**Hexose phosphate**

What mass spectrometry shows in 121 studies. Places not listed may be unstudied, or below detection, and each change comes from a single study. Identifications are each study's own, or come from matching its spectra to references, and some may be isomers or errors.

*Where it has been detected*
blood plasma (Homo sapiens); 7 studies
infected red blood cells (Plasmodium falciparum with Homo sapiens); 7 studies
heart (Mus musculus); 5 studies
blood serum (Mus musculus); 4 studies
CD8+ T cells (Mus musculus); 4 studies
skeletal muscle (Mus musculus); 3 studies
liver (Mus musculus); 3 studies
liver (Rattus norvegicus); 3 studies
cultured cells (Escherichia coli); 2 studies
prostate cancer cell lines (Homo sapiens); 2 studies
stomach cancer cell lines (Homo sapiens); 2 studies
thyroid cancer cells (Homo sapiens); 2 studies
urinary tract cancer cells (Homo sapiens); 2 studies
cerebrospinal fluid (Homo sapiens); 2 studies
red blood cells (Homo sapiens); 2 studies
K562 cells (Homo sapiens); 2 studies
blood serum (Homo sapiens); 2 studies
SEM cells (Homo sapiens); 2 studies
blood plasma (Mus musculus); 2 studies
cecal contents (Mus musculus); 2 studies
feces (Mus musculus); 2 studies
kidney (Mus musculus); 2 studies
cerebrospinal fluid (Mus musculus); 2 studies
CD4+ T cells (Mus musculus); 2 studies
small intestine (Mus musculus); 2 studies
heart (Rattus norvegicus); 2 studies
blood plasma (Rattus norvegicus); 2 studies
cultured cells (Saccharomyces cerevisiae); 2 studies
whole animal (Aphaenogaster picea); 1 study
root (Arabidopsis thaliana); 1 study
cultured cells (Bacillus subtilis); 1 study
cultured cells (Beauveria bassiana); 1 study
L1 larva (Caenorhabditis elegans); 1 study
protonema (Ceratodon purpureus); 1 study
brain (Danio rerio); 1 study
eye (Danio rerio); 1 study
fin (Danio rerio); 1 study
heart (Danio rerio); 1 study
intestine (Danio rerio); 1 study
liver (Danio rerio); 1 study
muscle (Danio rerio); 1 study
blood serum (Danio rerio); 1 study
whole body (Drosophila melanogaster); 1 study
larva (Drosophila melanogaster); 1 study
head (Drosophila melanogaster); 1 study
whole body (Drosophila pseudoobscura); 1 study
whole body (Drosophila sechellia); 1 study
whole body (Drosophila simulans); 1 study
larva (Duponchelia fovealis); 1 study
larva (Duponchelia fovealis with Beauveria bassiana); 1 study
autonomic ganglia cancer cell lines (Homo sapiens); 1 study
biliary tract cancer cell lines (Homo sapiens); 1 study
bone cancer cell lines (Homo sapiens); 1 study
breast cancer cell lines (Homo sapiens); 1 study
central nervous system cancer cell lines (Homo sapiens); 1 study
endometrium cancer cell lines (Homo sapiens); 1 study
haematopoietic and lymphoid cancer cell lines (Homo sapiens); 1 study
kidney cancer cell lines (Homo sapiens); 1 study
large intestine cancer cell lines (Homo sapiens); 1 study
liver cancer cell lines (Homo sapiens); 1 study
lung cancer cell lines (Homo sapiens); 1 study
esophagus cancer cell lines (Homo sapiens); 1 study
ovary cancer cell lines (Homo sapiens); 1 study
pancreas cancer cell lines (Homo sapiens); 1 study
pleura cancer cell lines (Homo sapiens); 1 study
salivary gland cancer cell lines (Homo sapiens); 1 study
skin cancer cell lines (Homo sapiens); 1 study
soft tissue cancer cell lines (Homo sapiens); 1 study
upper aerodigestive tract cancer cell lines (Homo sapiens); 1 study
pancreas (Homo sapiens); 1 study
glioma cells (Homo sapiens); 1 study
small airway epithelial cells (Homo sapiens); 1 study
small airway epithelial cells (Homo sapiens with Human metapneumovirus); 1 study
small airway epithelial cells (Homo sapiens with Human respiratory syncytial virus); 1 study
AML cell lines (Homo sapiens); 1 study
liver (Homo sapiens); 1 study
prostate (Homo sapiens); 1 study
HT-29 cells (Homo sapiens); 1 study
neuroblastoma cell lines (Homo sapiens); 1 study
osteosarcoma cell lines (Homo sapiens); 1 study
ovarian cancer cell lines (Homo sapiens); 1 study
pancreatic cancer cell lines (Homo sapiens); 1 study
soft tissue sarcoma cells (Homo sapiens); 1 study
upper aerodigestive cancer cells (Homo sapiens); 1 study
blood platelets (Homo sapiens); 1 study
CAR T cells (Homo sapiens); 1 study
U2OS cells (Homo sapiens); 1 study
feces (Homo sapiens); 1 study
thyroid (Homo sapiens); 1 study
ICC21 cells (Homo sapiens); 1 study
xenograft tumor (Homo sapiens with Mus musculus); 1 study
cortical organoids (Homo sapiens); 1 study
iPSC-derived cardiomyocytes (Homo sapiens); 1 study
MIA PaCa-2 cells (Homo sapiens); 1 study
red blood cells (Homo sapiens with Plasmodium falciparum); 1 study
A-498 cells (Homo sapiens); 1 study
UMRC-2 cells (Homo sapiens); 1 study
UMRC-6 cells (Homo sapiens); 1 study
clear cell renal cell carcinoma (Homo sapiens); 1 study
kidney (Homo sapiens); 1 study
143B cells (Homo sapiens); 1 study
143B cells (Homo sapiens with Saccharomyces cerevisiae); 1 study
NALM-6 cells (Homo sapiens); 1 study
REH cells (Homo sapiens); 1 study
MDS-L cells (Homo sapiens); 1 study
epididymal white adipose tissue (Mus musculus); 1 study
lung fibroblasts (Mus musculus); 1 study
heart left ventricle (Mus musculus); 1 study
tumor interstitial fluid (Mus musculus); 1 study
cecal contents (Mus musculus with Bacteroides thetaiotaomicron); 1 study
cecal contents (Mus musculus with Clostridium sporogenes); 1 study
cecal contents (Mus musculus with Anaerostipes sp.); 1 study
cecal contents (Mus musculus with Citrobacter portucalensis); 1 study
feces (Mus musculus with Anaerostipes sp.); 1 study
feces (Mus musculus with Citrobacter portucalensis); 1 study
blood serum (Mus musculus with Bacteroides thetaiotaomicron with Collinsella aerofaciens with Eubacterium rectale with Parabacteroides distasonis with Edwardsiella tarda); 1 study
blood serum (Mus musculus with Bacteroides thetaiotaomicron with Collinsella aerofaciens with Eubacterium rectale with Parabacteroides distasonis with Edwardsiella tarda with Clostridium sporogenes); 1 study
blood serum (Mus musculus with Bacteroides thetaiotaomicron); 1 study
blood serum (Mus musculus with Clostridium sporogenes); 1 study
blood serum (Mus musculus with Anaerostipes sp.); 1 study
blood serum (Mus musculus with Citrobacter portucalensis); 1 study
urine (Mus musculus); 1 study
urine (Mus musculus with Bacteroides thetaiotaomicron with Collinsella aerofaciens with Eubacterium rectale with Parabacteroides distasonis with Edwardsiella tarda); 1 study
urine (Mus musculus with Bacteroides thetaiotaomicron with Collinsella aerofaciens with Eubacterium rectale with Parabacteroides distasonis with Edwardsiella tarda with Clostridium sporogenes); 1 study
urine (Mus musculus with Bacteroides thetaiotaomicron); 1 study
urine (Mus musculus with Clostridium sporogenes); 1 study
urine (Mus musculus with Anaerostipes sp.); 1 study
urine (Mus musculus with Citrobacter portucalensis); 1 study
hippocampus (Mus musculus); 1 study
hypothalamus (Mus musculus); 1 study
medulla (Mus musculus); 1 study
midbrain (Mus musculus); 1 study
olfactory bulb (Mus musculus); 1 study
pons (Mus musculus); 1 study
thalamus (Mus musculus); 1 study
basal ganglia (Mus musculus); 1 study
stress erythroid progenitors (Mus musculus); 1 study
lung (Mus musculus); 1 study
skeletal muscle (tibialis anterior) (Mus musculus); 1 study
skeletal muscle (upper arm) (Mus musculus); 1 study
4T1 cells (Mus musculus); 1 study
hematopoietic stem and progenitor cells (Mus musculus); 1 study
intestinal epithelial cells (Mus musculus); 1 study
mesenchymal stem cells (Mus musculus); 1 study
macrophages (Mus musculus); 1 study
eye organoids (Mus musculus); 1 study
choroid plexus (Mus musculus); 1 study
cecum (Mus musculus); 1 study
MEL cells (Mus musculus); 1 study
embryonic liver (Mus musculus); 1 study
bone marrow-derived macrophages (Mus musculus); 1 study
Pfa1 cells (Mus musculus); 1 study
cerebral cortex (Mus musculus); 1 study
extensor digitorum longus muscle (Mus musculus); 1 study
soleus muscle (Mus musculus); 1 study
cultured cells (Mycobacterium tuberculosis); 1 study
endothelial cells (Ovis aries); 1 study
infected red blood cells (Plasmodium falciparum); 1 study
hippocampus (Rattus norvegicus); 1 study
hypothalamus (Rattus norvegicus); 1 study
brain (Rattus norvegicus); 1 study
gastrocnemius muscle (Rattus norvegicus); 1 study
kidney (Rattus norvegicus); 1 study
lung (Rattus norvegicus); 1 study
brown adipose tissue (Rattus norvegicus); 1 study
white adipose tissue (Rattus norvegicus); 1 study
cultured cells (Salmonella enterica); 1 study
skeletal muscle (Sus scrofa); 1 study
seed (Vigna unguiculata); 1 study
tadpole (Xenopus tropicalis); 1 study
whole tadpole (Xenopus tropicalis); 1 study
endosperm (Zea mays); 1 study
cecal microbiota (microbial community); 1 study
feces (microbial community with Homo sapiens); 1 study
lake water column (microbial community); 1 study

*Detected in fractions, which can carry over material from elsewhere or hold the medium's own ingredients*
egg, polar extract (Apis mellifera); 1 study
cardiac fibroblasts, culture medium (Homo sapiens); 1 study
C2C12 myotubes, culture medium (Mus musculus); 1 study
mesenchymal stem cells, cytosol (Mus musculus); 1 study
mesenchymal stem cells, mitochondria (Mus musculus); 1 study
cultured cells, culture medium (Veillonella parvula); 1 study

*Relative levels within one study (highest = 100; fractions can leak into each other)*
Mus musculus: hippocampus 100, midbrain 59, hypothalamus 57, pons 55, down to cerebral cortex 6
Mus musculus: hippocampus 100, midbrain 53, hypothalamus 49, medulla 44, down to cerebral cortex 4

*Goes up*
blood plasma of Malian individuals infected with Plasmodium falciparum | febrile malaria in transmission season vs asymptomatic infection at end of dry season | 1.7x (n=12)
mouse bone marrow-derived macrophages | LPS (3 h) vs untreated, wild type | 2x (n=4)
mouse bone marrow-derived macrophages | LPS (6 h) vs untreated, wild type | 2.2x (n=4)
mouse bone marrow-derived macrophages | LPS (12 h) vs untreated, wild type | 2.2x (n=4)
mouse bone marrow-derived macrophages | LPS (18 h) vs untreated, wild type | 2x (n=4); this study has 2 more such comparisons
bone marrow-derived macrophages from mice | killed Citrobacter rodentium (4 h) vs untreated | 1.6x (n=4)
brain of 1-year-old rats | HIP human amylin transgenic vs wild type | 4.4x (n=10)
in vitro differentiated CD4+ T cells from Ankrd55-deficient C57BL/6 mice vs in vitro differentiated CD4+ T cells from wild-type C57BL/6 mice | Ankrd55 knockout vs wild type, Th17 conditions | 1.5x (n=3)
OT-I CD8+ T cells from mouse spleen and lymph nodes, activated in culture with anti-CD3 and anti-CD28 | GOT1 knockout vs wild type, activated for 24 h | 3.2x (n=3)
activated CD8+ T cells from mouse spleen and lymph nodes, cultured in vitro | GOT1 knockout vs wild type, in serine-replete medium | 2.5x (n=3)
cerebellum of male and female C57BL/6NCrl mice | 16 weeks vs 3 weeks old | 1.7x (n=16)
cerebral cortex of male and female C57BL/6NCrl mice | 16 weeks vs 3 weeks old | 2x (n=16)
Bacillus subtilis CU1065 cells grown in LB | 0.15 mM MnCl2 for 60 min vs untreated, mneP mneS deletion | 2.2x (n=3)
Bacillus subtilis CU1065 cells grown in LB | 0.15 mM MnCl2 for 60 min vs untreated, yqgC sodA deletion | 3.2x (n=3)
drug-sensitive Mycobacterium tuberculosis grown on agar-supported filters | 20 mM trehalose vs untreated | 2.2x (n=45)
multidrug-resistant Mycobacterium tuberculosis grown on agar-supported filters | 20 mM trehalose vs untreated | 2.3x (n=45)
extensively drug-resistant Mycobacterium tuberculosis grown on agar-supported filters | 20 mM trehalose vs untreated | 2.8x (n=45)
totally drug-resistant Mycobacterium tuberculosis grown on agar-supported filters | 20 mM trehalose vs untreated | 2.2x (n=45)
Salmonella enterica cells grown in MOPS-glucose minimal medium | 400 µM H2O2 (30 min) vs untreated | 2.6x (n=5)
heart of adult male C57BL/6J mice | continuous isoflurane anesthesia vs cervical dislocation | 4.6x (n=8)
heart of adult male C57BL/6J mice | ketamine anesthesia vs cervical dislocation | 2.1x (n=8)
heart tissue of 1-year-old rats | human amylin transgenic (HIP) vs wild type | 2.1x (n=8)
hearts of young adult (10-week-old) male C57BL/6J mice | LPS (3 mg/kg, 18 h) vs sham control | 3.6x (n=6)
human MDS-L myelodysplastic syndrome cells | 1 nM OT82 vs untreated | 2.9x (n=4)
human MDS-L myelodysplastic syndrome cells | 100 nM OT82 vs untreated | 10x (n=4)
mitochondrial fraction of mouse bone marrow mesenchymal stem cells, cultured | hypoxia vs normoxia | 2.2x (n=4)
human MiaPaCa-2 pancreatic cancer cells | adaptation to 25 uM cystine for 4 weeks vs control | 1.5x (n=3)
human NALM6 leukemia cells | BCS vs vehicle | 3.3x (n=3)
human NALM6 B-cell acute lymphoblastic leukemia cells | BCS copper chelation (6-8 days) vs vehicle | 2.9x (n=3)
Pfa1 mouse embryonic fibroblast cells | tamoxifen-induced GPX4 knockout (48 h) vs untreated | 3.3x (n=5)
human REH leukemia cells | BCS vs vehicle | 3.7x (n=3)
seeds of cowpea (Vigna unguiculata) | soaked 5 h vs control (unsoaked) seeds | 160000x (n=3)
human SEM B-cell acute lymphoblastic leukemia cells | BCS copper chelation (6-8 days) vs vehicle | 4.2x (n=3)
human SEM B-cell acute lymphoblastic leukemia cells | ADDA 5 complex IV inhibitor (24 h) vs vehicle | 1.6x (n=3)
small intestine of adult mice | cysteine-rich diet vs purified control diet | 1.6x (n=7)

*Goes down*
human 143B osteosarcoma cells | antimycin and myxothiazol (24 h) vs ethanol vehicle, in wild-type cells | 2.1x (n=3)
serum of adult male C57BL/6J mice | continuous isoflurane anesthesia vs cervical dislocation | 4.3x (n=7)
serum of adult male C57BL/6J mice | isoflurane overdose vs cervical dislocation | 3.5x (n=7)
serum of adult male C57BL/6J mice | ketamine anesthesia vs cervical dislocation | 11x (n=7)
serum of adult male C57BL/6J mice | pentobarbital anesthesia vs cervical dislocation | 2.4x (n=7)
serum of adult male Swiss Webster mice | conventional microbiota vs germ-free | 1.6x (n=3)
CD22-CAR T cells engineered from human primary CD8 T cells expanded in culture | PRODH2 knock-in vs PRODH2(Stop) control knock-in | 1.6x (n=5)
activated splenic CD8+ T cells from mice, cultured 24 h with anti-CD3, anti-CD28 and IL-2 | Pgd knockout vs Pgd flox/flox control | 1.9x (n=3)
cecal contents of adult male Swiss Webster mice | five-member bacterial community vs germ-free | 6x (n=9)
cecal contents of adult male Swiss Webster mice | six-member bacterial community vs germ-free | 5.7x (n=9)
cecal contents of adult male Swiss Webster mice | conventional microbiota vs germ-free | 2.6x (n=3)
cecal contents of adult male Swiss Webster mice | Bacteroides thetaiotaomicron mono-colonization vs germ-free | 5.2x (n=4); this study has 2 more such comparisons
Bacillus subtilis sodA mutant cells grown in LB | 0.15 mM MnCl2 vs untreated | 2.3x (n=3)
Bacillus subtilis yqgC mutant cells grown in LB | 0.15 mM MnCl2 vs untreated | 2.5x (n=3)
Bacillus subtilis CU1065 cells grown in LB | 0.15 mM MnCl2 for 60 min vs untreated, yqgC deletion | 3.3x (n=3)
feces of adult male Swiss Webster mice | six-member bacterial community vs germ-free | 5x (n=3)
feces of adult male Swiss Webster mice | conventional microbiota vs germ-free | 3.1x (n=3)
feces of adult male Swiss Webster mice | Bacteroides thetaiotaomicron mono-colonization vs germ-free | 17x (n=4)
feces of adult male Swiss Webster mice | Clostridium sporogenes mono-colonization vs germ-free | 8.9x (n=4)
feces of adult male Swiss Webster mice | Citrobacter portucalensis mono-colonization vs germ-free | 14x (n=8)
hearts of 5-6-month-old C57BL/6 mice vs hearts of 26-month-old C57BL/6 mice | young (5-6 months) vs old (26 months), both untreated | 2.1x (n=10)
patient-derived ICC21 intrahepatic cholangiocarcinoma cells | infigratinib plus afatinib (24 h) vs DMSO | 1.7x (n=3)
whole third instar Duponchelia fovealis caterpillars | surviving consortium-inoculated vs control caterpillars | quantified only in control (n=3)
liver of adult male C57BL/6J mice | continuous isoflurane anesthesia vs cervical dislocation | 1.5x (n=8)
liver of adult male C57BL/6J mice | ketamine anesthesia vs cervical dislocation | 1.9x (n=8)
liver of 1-year-old rats | human amylin transgenic (HIP) vs wild type | 3.8x (n=10)
mouse erythroleukemia (MEL) cells | 100 nM vs 2000 nM folic acid, both with vehicle | 2.4x (n=4)
mouse erythroleukemia (MEL) cells | GF109203X vs vehicle, both at 2000 nM folic acid | 2x (n=4)
human NALM6 leukemia cells | BCS plus copper chloride vs BCS alone | 3.6x (n=3)
human REH leukemia cells | BCS plus copper chloride vs BCS alone | 2.6x (n=3)
seeds of cowpea (Vigna unguiculata) | 35 °C vs 25 °C germination, both 12 h light and 140% water | 2.1x (n=3)
gastrocnemius skeletal muscle of adult male C57BL/6J mice | continuous isoflurane anesthesia vs cervical dislocation | 4.6x (n=8)
gastrocnemius skeletal muscle of adult male C57BL/6J mice | ketamine anesthesia vs cervical dislocation | 4.3x (n=8)
gastrocnemius skeletal muscle of adult male C57BL/6J mice | pentobarbital anesthesia vs cervical dislocation | 4.2x (n=8)

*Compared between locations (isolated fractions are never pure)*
brain regions of 92-week-old wild-type C57BL/6N mice | cerebellum vs cerebral cortex | 6.6x higher (n=16)
brain regions of 92-week-old wild-type C57BL/6N mice | olfactory bulb vs cerebral cortex | 3.8x higher (n=15)
Mus musculus | tumor interstitial fluid vs plasma | 17x higher (n=14)